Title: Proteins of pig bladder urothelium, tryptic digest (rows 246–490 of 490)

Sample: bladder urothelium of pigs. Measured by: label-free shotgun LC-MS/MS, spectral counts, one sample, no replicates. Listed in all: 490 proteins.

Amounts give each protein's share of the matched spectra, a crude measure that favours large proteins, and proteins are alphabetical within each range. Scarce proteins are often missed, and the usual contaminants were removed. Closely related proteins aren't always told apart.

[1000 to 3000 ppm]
ABCC3 (Uncharacterized protein) [F1RTA1]; ALDH1A1 (Uncharacterized protein) [I3LRS5]; ALDH4A1 (Uncharacterized protein) [I3LNB4]; BCAT2 (Branched-chain-amino-acid aminotransferase) [F1RL80]; BPHL (Uncharacterized protein) [F1RWY7]; CCT2 (Chaperonin containing TCP1, subunit 2 (Beta)) [D0G0C8]; CCT5 (T-complex protein 1 subunit epsilon) [L7PBE6]; CFL1 (Cofilin-1) [P10668]; CPT1A (Carnitine palmitoyltransferase I) [Q95JG9]; CPT2 (Uncharacterized protein) [F1S764]; DLAT (Acetyltransferase component of pyruvate dehydrogenase complex) [F1SMB2]; ERP29 (Endoplasmic reticulum resident protein 29) [F1RJM2]; F2Z5F2.
F2Z5N8 (Uncharacterized protein); GPA33 (Uncharacterized protein) [F1S253]; GPD2 (Glycerol-3-phosphate dehydrogenase) [M3TYQ8]; HIST1H1B (Uncharacterized protein) [I3L6Q5]; HNRNPA3 (Uncharacterized protein) [F2Z5B4]; HNRNPF (Uncharacterized protein) [F1RG16]; I3LBH4 (Large ribosomal subunit protein uL11); IDH3A (Isocitrate dehydrogenase) [F1RKU0]; IQGAP2 (Ras GTPase-activating-like protein IQGAP2) [K9J6M1]; NAPRT1 (Nicotinate phosphoribosyltransferase domain containing 1) [M3TYR7]; NDUFS2 (Uncharacterized protein) [F1S1A8]; NIT2 (Uncharacterized protein) [F1SKY2]; OPA1 (Uncharacterized protein) [F1SFG7].
PDHA1 (Pyruvate dehydrogenase E1 component subunit alpha) [I3LCI2]; PGD (6-phosphogluconate dehydrogenase, decarboxylating) [F1RIF8]; PGRMC1 (Membrane-associated progesterone receptor component 1) [Q95250]; Q1KLB4 (Putative aldo-keto reductase family 1 member C1); RBMX (Uncharacterized protein) [F1RQ90]; RPS19 (40S ribosomal protein S19) [F1RGG1]; RPS3A (40S ribosomal protein S3a) [F2Z5C7]; RPS9 (Small ribosomal subunit protein uS4) [Q29197]; SLC25A12 (Solute carrier family 25 (Aspartate/glutamate carrier), member 12) [M3VK21]; SOD1 (Superoxide dismutase) [D9D839]; STT3A (Uncharacterized protein) [F1S775]; TPI1 (Triosephosphate isomerase) [D0G7F6]; UGGT1 (UDP-glucose ceramide glucosyltransferase-like 1) [K9J4P3].
UPK1A (Tetraspanin) [Q06AT5]; VPS13A (Uncharacterized protein) [F1SIL5].

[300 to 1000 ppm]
A0A068F143 (Glutathione peroxidase); A0A140TAK7; ACTC1 (Actin alpha cardiac muscle 1) [B6VNT8]; ACTR2 (Actin-related protein 2-like protein) [B5APU3]; ADAM10 (Disintegrin and metalloproteinase domain-containing protein 10) [O77633]; AGR2 (Uncharacterized protein) [F1SEI7]; AHCY (Adenosylhomocysteinase) [D0G0C3]; AKR1A1 (Aldo-keto reductase family 1 member A1) [P50578]; AKR1C4 (Aldo-keto reductase family 1 member C4) [Q1HE49]; ALDH1B1 (Uncharacterized protein) [F1ST54]; ALDH5A1 (Uncharacterized protein) [F1RUE3]; ALDH9A1 (4-trimethylaminobutyraldehyde dehydrogenase) [F1S232]; ANXA7 (Annexin) [F1SU59]; AP2B1 (AP complex subunit beta) [I3L6Y6]; APOO (MICOS complex subunit) [F1SPZ9]; APOOL (MICOS complex subunit) [F1S1Q7]; ARPC1B (Actin related protein 2/3 complex subunit 1B) [B5APU6]; ATL3 (Uncharacterized protein) [F1RPY1].
ATP1B1 (Sodium/potassium-transporting ATPase subunit beta) [J9JIL3]; ATP5ME (ATP synthase F(0) complex subunit e, mitochondrial) [Q9MYT8]; ATP5PF (ATP synthase peripheral stalk subunit F6, mitochondrial) [P13618]; ATP6V0A1 (V-type proton ATPase subunit a) [F1S1D6]; ATP8B1 (Phospholipid-transporting ATPase) [F1SM35]; B0LY42 (Basigin); B5APU7 (Actin related protein 2/3 complex subunit 2); C13H21orf33 (Glutamine amidotransferase class 1 domain containing 3) [I3LJ05]; C15orf48 (Chromosome 1 C15orf48 homolog) [F1SN46]; C6EVT4 (E-cadherin); CAP1 (Adenylyl cyclase-associated protein) [F1SMC0]; CAPN5 (Uncharacterized protein) [F1SUK6]; CASK (Uncharacterized protein) [K7GSB2]; CAT (Catalase) [F1SGS9]; CBF-A (CArG-binding factor A) [A9ED96]; CCBL2 (Uncharacterized protein) [F1S4D5]; CCT3 (T-complex protein 1 subunit gamma) [F1RP17]; CCT4 (T-complex protein 1 subunit delta) [F1SQN1].
CD63 (Tetraspanin) [F1SPK8]; CD9 (Tetraspanin) [F1SL24]; COPA (Coatomer subunit alpha) [F1RJX8]; COPB2 (Uncharacterized protein) [F1SL54]; COX4I1 (Cytochrome c oxidase subunit 4 isoform 1, mitochondrial) [I3LER5]; COX5A (Uncharacterized protein) [F1SJ34]; COX5B (Cytochrome c oxidase subunit 5B, mitochondrial) [Q5S3G4]; COX6B (Cytochrome c oxidase subunit) [A1XQT1]; CPNE1 (Uncharacterized protein) [F1S4V8]; CPNE3 (Uncharacterized protein) [F1RXD5]; CYB5B (Uncharacterized protein) [F1S393]; CYFIP1 (Cytoplasmic FMR1 interacting protein 1 tv1) [M3V7Z1]; DBNL (Uncharacterized protein) [F1ST81]; DDOST (Dolichyl-diphosphooligosaccharide--protein glycosyltransferase 48 kDa subunit) [Q29381]; DDX17 (Uncharacterized protein) [F1SKQ0]; DHRS4 (Dehydrogenase/reductase SDR family member 4) [Q8WNV7]; DLG1 (Uncharacterized protein) [K7GN86]; ECI2 (Uncharacterized protein) [F1RWZ4].
EIF3I (Eukaryotic translation initiation factor 3 subunit I) [F1SV90]; EIF3L (Eukaryotic translation initiation factor 3 subunit L) [F1SKN5]; EIF5A (Eukaryotic translation initiation factor 5A) [F2Z5M3]; ELAVL1 (ELAV-like protein) [D3K5N7]; EMC1 (Uncharacterized protein) [F1SUQ3]; ERMP1 (Uncharacterized protein) [F1SMM0]; ESYT1 (Uncharacterized protein) [F1SPG9]; F1S9K1 (Uncharacterized protein); F1SIV3; F2Z560; F2Z5D4; FAM120A (Uncharacterized protein) [F1SUD6]; FDPS (Farnesyl diphosphate synthase) [D0G6X4]; FLNB (Uncharacterized protein) [F1SGJ3]; G9F6X6 (60 kDa heat shock protein, mitochondrial); GDI2 (Rab GDP dissociation inhibitor beta) [F1RUK8]; GHITM (Uncharacterized protein) [F1SEQ3]; GLS (Uncharacterized protein) [F1SN47].
GMDS (Uncharacterized protein) [F1RX12]; GNA11 (Guanine nucleotide-binding protein subunit alpha-11) [Q2XSV9]; GNAI3 (G protein subunit alpha i3) [Q06AS8]; GNAS (Guanine nucleotide-binding protein G(s) subunit alpha) [A5GFT9]; GOT1 (Aspartate aminotransferase, cytoplasmic) [P00503]; H2A.Z (Histone H2A) [B1PEY3]; H2AFY2 (Histone H2A) [I3LQZ2]; HBB (Hemoglobin subunit beta) [P02067]; HEXA (Beta-hexosaminidase) [F1SI88]; HINT2 (Uncharacterized protein) [F1STB2]; HMGA1 (High mobility group AT-hook protein 1) [D5KJI2]; HMGN2 (Non-histone chromosomal protein HMG-17) [P80272]; HNRNPH1 (Uncharacterized protein) [F2Z5H9]; HNRNPUL2 (Uncharacterized protein) [I3LUR1]; HP1BP3 (Uncharacterized protein) [F1SU06]; HRSP12 (Uncharacterized protein) [F1S0M2]; HSPE1 (Uncharacterized protein) [F1SMZ6]; HYOU1 (Uncharacterized protein) [F1SAI8].
I3L7T8 (Uncharacterized protein); I3LLD5 (Uncharacterized protein); ITGA2 (Uncharacterized protein) [F1SMF4]; ITGB1 (Integrin beta) [F1RVE7]; IVD (Uncharacterized protein) [F1SSR4]; KPNB1 (Uncharacterized protein) [F1RWJ5]; KTN1 (Uncharacterized protein) [F1SSN5]; LCN2 (Uncharacterized protein) [F1RRX1]; LDHB (L-lactate dehydrogenase) [F1SR05]; LIMA1 (LIM domain and actin-binding protein 1) [B0KYV5]; LMAN2 (Uncharacterized protein) [F1S3D5]; LNPEP (Uncharacterized protein) [F1RNT9]; LOC100154750 (Uncharacterized protein) [K7GNZ3]; LOC100515661 (Uncharacterized protein) [I3LN31]; LOC100518219 (RuvB-like helicase) [I3L742]; LOC100519994 (Creatine kinase U-type, mitochondrial) [F1SI77]; LOC100620367 (Protein S100) [J9JIL5]; LOC100624417 (Uncharacterized protein) [F2Z5S3].
LOC100624528 (Uncharacterized protein) [F1S895]; LOC100626015 (Uncharacterized protein) [I3LLW7]; LONP1 (Lon protease homolog, mitochondrial) [F1SBU7]; LRPPRC (Uncharacterized protein) [F1S5J1]; LTA4H (Leukotriene A(4) hydrolase) [D0G776]; MAOB (Amine oxidase [flavin-containing]) [I3LEH4]; MCU (Uncharacterized protein) [F1SU78]; MKI67 (Proliferation-related Ki-67 antigen) [A7E1T9]; MLEC (Uncharacterized protein) [F1RJI1]; MPP7 (Uncharacterized protein) [F1RVJ7]; MTCH2 (Uncharacterized protein) [F1SIE0]; NDUFA13 (Uncharacterized protein) [F1S6Q1]; NDUFB4 (Uncharacterized protein) [I3LPW0]; NDUFC2 (NADH dehydrogenase [ubiquinone] 1 subunit C2) [F1STY1]; NME2 (Nucleoside diphosphate kinase B) [Q2EN76]; NOP58 (Uncharacterized protein) [I3LDD2]; NPM1 (Uncharacterized protein) [F1RRY2]; NUCB1 (Uncharacterized protein) [F1RIP6].
NUP155 (Uncharacterized protein) [F1SN95]; OGDH (Uncharacterized protein) [F1SSH8]; PABPC1 (Polyadenylate-binding protein) [F2Z557]; PARP1 (Poly [ADP-ribose] polymerase) [I3LDH3]; PCCB (Propionyl-CoA carboxylase beta chain, mitochondrial) [P79384]; PDCD4 (Uncharacterized protein) [F1S5L7]; PDCD6IP (Uncharacterized protein) [F1RRD6]; PEBP1 (Uncharacterized protein) [F1RKG8]; PLGRKT (Uncharacterized protein) [F1SK49]; PLS1 (Uncharacterized protein) [F1SKF1]; PPA1 (Uncharacterized protein) [F1SUE3]; PSMA1 (Proteasome subunit alpha type) [F2Z5L7]; PSMA2 (Proteasome subunit alpha type) [I3LAB6]; PSMA4 (Proteasome subunit alpha type) [F2Z528]; PTBP1 (Polypyrimidine tract-binding protein 1) [F1S6R7]; Q29057 (Glutathione S-transferase); Q29568; RAB15 (Ras-related protein Rab-15) [F1SA57].
RAB25 (Uncharacterized protein) [F1RLQ0]; RAB27B (Uncharacterized protein) [F1S1Z3]; RAB2B (RAB2B, member RAS onco family) [F1S8J6]; RAB7A (Uncharacterized protein) [F1SPG0]; RAN (GTP-binding nuclear protein Ran) [F1RFQ7]; RETSAT (All-trans-retinol 13,14-reductase) [F1SVB2]; RHOA (Uncharacterized protein) [I3LVS7]; RPL10 (Large ribosomal subunit protein uL16) [Q29195]; RPL15 (Ribosomal protein L15) [I3LK33]; RPL17 (Uncharacterized protein) [I3LT81]; RPL18 (Ribosomal protein L18) [Q0QEV2]; RPL24 (Uncharacterized protein) [F2Z5Q2]; RPL38 (Uncharacterized protein) [F2Z568]; RPL4 (60S ribosomal protein L4) [F1SJJ5]; RPL8 (Uncharacterized protein) [F2Z567]; RPLP2 (60S acidic ribosomal protein P2) [F1RYZ0]; RPS10 (Uncharacterized protein) [F1RZ28]; RPS13 (40S ribosomal protein S13) [F6Q5P0].
RPS15 (Small ribosomal subunit protein uS19) [P62844]; RPS17 (Small ribosomal subunit protein eS17) [Q6QAP7]; RPS26 (Small ribosomal subunit protein eS26) [P49171]; RPS6 (40S ribosomal protein S6) [F2Z5Q6]; RPSA (Small ribosomal subunit protein uS2) [Q4GWZ2]; RSL1D1 (Uncharacterized protein) [I3LG73]; SCAMP2 (Uncharacterized protein) [F1SJ46]; SCIN (Adseverin) [F1SF64]; SDHB (Succinate dehydrogenase [ubiquinone] iron-sulfur subunit, mitochondrial) [I3LDC1]; SLA-1 (MHC class I antigen) [Q2PT61]; SLC25A1 (Uncharacterized protein) [F1RK74]; SNAP23 (Synaptosomal-associated protein) [F1SI24]; SNRNP200 (U5 small nuclear ribonucleoprotein 200 kDa helicase) [K9J4V0]; SOD2 (Superoxide dismutase) [F1SB60]; SPCS3 (Uncharacterized protein) [F2Z5C8]; SPR (Uncharacterized protein) [F1SLF0]; SRI (Uncharacterized protein) [F1S340]; SRSF1 (Serine/arginine-rich splicing factor 1) [Q3YLA6].
SRSF2 (Serine/arginine-rich splicing factor 2) [Q06A98]; STOML2 (Uncharacterized protein) [F1SIH5]; SUB1 (Uncharacterized protein) [I3LQI3]; SUCLA2 (Succinate--CoA ligase [ADP-forming] subunit beta, mitochondrial) [F1RK10]; SUCLG1 (Succinate--CoA ligase [ADP/GDP-forming] subunit alpha, mitochondrial) [O19069]; SUMF2 (Uncharacterized protein) [F1RIU4]; TACSTD2 (Uncharacterized protein) [F1S7A4]; TCP1 (Uncharacterized protein) [F1SB63]; THOP1 (Thimet oligopeptidase) [F1S8G5]; TJP2 (Uncharacterized protein) [F1SJE2]; TMED4 (Uncharacterized protein) [F1SSH7]; TMEM120A (Uncharacterized protein) [I3LEI2]; TRAP1 (Heat shock protein 75 kDa, mitochondrial) [F1RK45]; TRPM4 (Uncharacterized protein) [I3LAL1]; TTC38 (Uncharacterized protein) [F1SM81]; UBE2N (Uncharacterized protein) [F1SQ14]; UPK1B (Tetraspanin) [Q06AT4]; UPK2 (Uroplakin-2) [F1SAJ2].
UPK3A (Uncharacterized protein) [F1SJW3]; UTRN (Utrophin) [K9J6K2]; VAT1 (Uncharacterized protein) [I3L9V2]; VCL (Vinculin) [P26234]; WDR1 (WD repeat-containing protein 1) [K9IVR7]; YWHAH (Tyrosine 3-monooxygenase/tryptophan 5-monooxygenase activation protein eta) [F2Z4Y1].